LCLAT1 (Lysocardiolipin acyltransferase 1), Gallus gallus

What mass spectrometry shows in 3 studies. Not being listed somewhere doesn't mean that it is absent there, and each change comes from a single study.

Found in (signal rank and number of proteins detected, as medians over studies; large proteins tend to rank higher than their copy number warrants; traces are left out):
• midbrain: rank 3100 of 5800 (1 study)

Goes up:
• chondrogenic micromass cultures from chicken embryonic limb bud chondroprogenitor cells | day 15 vs day 1 of chondrogenic culture | 2.1x (n=3)

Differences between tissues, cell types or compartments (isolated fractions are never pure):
• Gallus gallus embryo cells | migrasomes (collagen) vs cell body | 3.6x higher (n=3)